folD – methylenetetrahydrofolate dehydrogenase / methenyltetrahydrofolate cyclohydrolase in Haloferax volcanii

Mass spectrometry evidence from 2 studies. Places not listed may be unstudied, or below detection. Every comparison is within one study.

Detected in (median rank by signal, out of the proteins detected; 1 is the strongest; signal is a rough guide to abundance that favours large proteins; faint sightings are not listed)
cultured cells [#820 of 2200 (1 study)]

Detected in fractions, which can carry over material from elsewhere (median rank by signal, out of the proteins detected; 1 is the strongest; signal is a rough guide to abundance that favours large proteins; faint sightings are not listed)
cultured cells, soluble fraction [#290 of 2200 (1 study)]
cultured cells, membranes [#390 of 2200 (1 study)]